Bicra (BRD4-interacting chromatin-remodeling complex-associated protein) in Mus musculus

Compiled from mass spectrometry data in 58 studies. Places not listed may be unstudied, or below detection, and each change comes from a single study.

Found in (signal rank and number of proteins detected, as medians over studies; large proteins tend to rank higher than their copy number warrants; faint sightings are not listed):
intestine; no. 690 of 7800 (2 studies, 500 to 880)
spleen; no. 2000 of 7500 (3 studies, 900 to 3900)
Th17 cells; no. 2900 of 6000 (1 study)
B cells; no. 3100 of 6800 (2 studies, 2400 to 3700)
tenocytes; no. 3000 of 6200 (1 study)
colon; no. 3800 of 9400 (2 studies, 690 to 6900)
primary neurons; no. 4000 of 9200 (1 study)
activated B cells; no. 3800 of 7800 (2 studies, 2600 to 4900)
embryo head; no. 3700 of 7400 (1 study)
CD4+ T cells; no. 3600 of 7100 (5 studies, 2800 to 5200)
CD8+ T cells; no. 3600 of 6800 (5 studies, 430 to 4400)
brain; no. 4100 of 8600 (2 studies, 1700 to 6500)
embryonic fibroblasts; no. 4000 of 8200 (3 studies, 2500 to 4600)
pancreatic cancer cells; no. 3800 of 7100 (1 study)
microglia; no. 3700 of 6700 (4 studies, 2500 to 6000)
Th2 cells; no. 3900 of 7100 (1 study)
T cells; no. 3900 of 6100 (1 study)
embryo; no. 3800 of 5700 (1 study)
lymph node T cells; no. 4300 of 7000 (1 study)
retina; no. 4500 of 7700 (1 study)
bone marrow inflammatory monocytes; no. 4200 of 6700 (1 study)
ML-1 cells; no. 4500 of 7000 (1 study)
hepatoma cells; no. 5000 of 8600 (1 study)
blood progenitor cells; no. 4900 of 8300 (1 study)
ovary; no. 5200 of 7900 (1 study)
bone marrow-derived macrophages; no. 5400 of 7800 (1 study)
somites; no. 5400 of 7800 (1 study)
IMG microglial cells; no. 5600 of 8100 (1 study)
glomeruli; no. 6800 of 9700 (1 study)

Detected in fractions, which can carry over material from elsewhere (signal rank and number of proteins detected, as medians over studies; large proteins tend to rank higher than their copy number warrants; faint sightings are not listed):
bone marrow neutrophils, neutrophil extracellular traps; no. 460 of 4600 (1 study)
bone marrow neutrophils, neutrophil extracellular traps (Mus musculus with SFTS virus); no. 570 of 4200 (1 study)
bone marrow, membranes; no. 1900 of 8500 (1 study)
embryonic stem cells, chromatin; no. 2100 of 7900 (1 study)

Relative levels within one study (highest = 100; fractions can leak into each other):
microglia 100, cultured microglia 4, BV-2 cells 1
fractions of neural stem cells: nucleus 100, whole 22, cytosol 7

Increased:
EpCAM+ colonic epithelial cells sorted from distal colon of C57BL/6 mice; wild-type C. rodentium-attached cells (6 dpi) vs uninfected: 1.7-fold (n=3)
EpCAM+ colonic epithelial cells sorted from distal colon of C57BL/6 mice; CRM12 C. rodentium-attached cells (6 dpi) vs uninfected: 1.6-fold (n=3)
primary hepatocytes isolated from liver of adult male C57BL/6NTac mice and 2D-cultured vs liver of adult male C57BL/6NTac mice; 24 h 2D culture of primary hepatocytes vs whole liver: quantified only in Cultured 24 h (n=8)

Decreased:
splenic follicular B cells from mice, sorted and activated in culture with anti-IgM and IL-4 for 24 h; Myc knockout vs control: 1.8-fold (n=3)
CD19+ B cells sorted from lymph nodes of adult C57BL/6 mice; LPS and IL-4 (24 h) vs naive: 1.6-fold (n=3)
B cells purified from lymph nodes of adult C57BL/6 mice; anti-IgM (40 h) vs naive: 4-fold (n=3)
B cells purified from lymph nodes of adult C57BL/6 mice; anti-IgM + anti-CD40 (40 h) vs naive: 4.1-fold (n=3)
B cells purified from lymph nodes of adult C57BL/6 mice; anti-IgM + anti-CD40 + IL-4 (40 h) vs naive: 1.8-fold (n=3)
primary CD4+ T cells from mice transduced with an empty vector; CD3/CD28 activation for 48 h vs non-stimulated, empty vector: 1.6-fold (n=4)
CD8+ T cells from wild-type mice; CD3/CD28 stimulation for 48 h vs not stimulated, Foxk1 knockout: 2.2-fold (n=4)
cytotoxic CD8+ T cells (CTL) generated in culture from P14 TCR-transgenic mouse lymphocytes; TCR restimulation (4 h) vs unstimulated: 18-fold (n=3)
kidney of C57BL/6J mice; 4 weeks vs 1 week of age: 2.6-fold (n=10)
cultured primary mouse mast cells; IgE and IL-4 vs untreated: 1.6-fold (n=4)
cultured primary mouse mast cells; IL-4 and IL-33 vs untreated: 1.5-fold (n=4)
cultured primary mouse mast cells; IgE, IL-4 and IL-33 vs untreated: 2.1-fold (n=4)

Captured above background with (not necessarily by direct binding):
streptavidin pull-downs from L3-L5 dorsal root ganglia of adult mice fed biotin water; Advillin-Cre TurboID vs Cre-negative control, both given biotin water: quantified only in TurboID neurons (n=8)
streptavidin pull-downs of nuclear lysates from mouse embryonic stem cells expressing BASU-tagged constructs; TAF3 reader-BASU pull-down vs nuclear BASU alone: 2.4-fold (n=4)

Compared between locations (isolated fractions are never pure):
mouse neural stem cells; nucleus vs whole cell input: 4.4-fold higher (n=4)
mouse neural stem cells; nucleus vs cytosol: 12-fold higher (n=4)

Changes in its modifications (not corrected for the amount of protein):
S1089 phosphorylation (F8VPZ9): Erk1-knockout, Erk2-null mouse embryonic stem cells expressing analogue-sensitive Erk2 Q103A and inducible cRAF-ErT2; 4OHT induction of cRAF-ErT2 (2 h) vs non-induced, both with DMSO: 2.9-fold higher (n=3)
S1089 phosphorylation (F8VPZ9): Erk1-knockout, Erk2-null mouse embryonic stem cells expressing analogue-sensitive Erk2 Q103A and inducible cRAF-ErT2; 1-NM-PP1 vs DMSO pretreatment, both with 4OHT induction: 2.6-fold lower (n=3)
S1427 phosphorylation (F8VPZ9): mouse 3T3-L1 adipocytes differentiated in culture; chronic insulin vs untreated, both insulin-stimulated: 1.6-fold higher (n=4)
S1427 phosphorylation (F8VPZ9): mouse Ba/F3 pro-B cells expressing JAK2; JAK2 V617F vs wild-type JAK2, both untreated: 2.2-fold lower (n=4)
S757 phosphorylation (F8VPZ9): mouse Ba/F3 pro-B cells expressing JAK2; JAK2 V617F vs wild-type JAK2, both untreated: 2.4-fold lower (n=4)
S757 phosphorylation (F8VPZ9): mouse Ba/F3 pro-B cells expressing JAK2; EPO vs untreated, wild-type JAK2: 2.4-fold lower (n=4)
S757 phosphorylation (F8VPZ9): mouse Ba/F3 pro-B cells expressing JAK2; ruxolitinib and EPO vs EPO alone, wild-type JAK2: 2.7-fold higher (n=4)
T751 phosphorylation (F8VPZ9): mouse Ba/F3 pro-B cells expressing JAK2 V617F; Ybx1 shRNA knockdown vs non-targeting shRNA: quantified only in Ybx1 knockdown (n=4)